## Canis lupus NCLN, Nicalin [E2QY93]

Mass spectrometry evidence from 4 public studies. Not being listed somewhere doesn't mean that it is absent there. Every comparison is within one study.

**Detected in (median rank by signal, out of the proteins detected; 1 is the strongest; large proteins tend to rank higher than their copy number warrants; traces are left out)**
* mammary tumor	#800 of 2000 (1 study)
* endothelial colony-forming cells	#1600 of 7200 (1 study)

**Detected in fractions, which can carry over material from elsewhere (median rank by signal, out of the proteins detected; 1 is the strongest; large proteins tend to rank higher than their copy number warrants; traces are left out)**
* jejunum, mucus	#760 of 3500 (1 study)
* duodenum, mucus	#880 of 3300 (1 study)

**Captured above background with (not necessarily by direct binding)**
* claudin 10b pull-down vs GFP alone [anti-GFP pull-downs from MDCK-C7 cells expressing tagged human claudins or GFP]: 2.3x (n=4)
* claudin 12 pull-down vs GFP alone [anti-GFP pull-downs from MDCK-C7 cells expressing tagged human claudins or GFP]: 2.8x (n=4)
* claudin 15 pull-down vs GFP alone [anti-GFP pull-downs from MDCK-C7 cells expressing tagged human claudins or GFP]: 2.2x (n=4)
* claudin 5 pull-down vs GFP alone [anti-GFP pull-downs from MDCK-C7 cells expressing tagged human claudins or GFP]: 2.5x (n=4)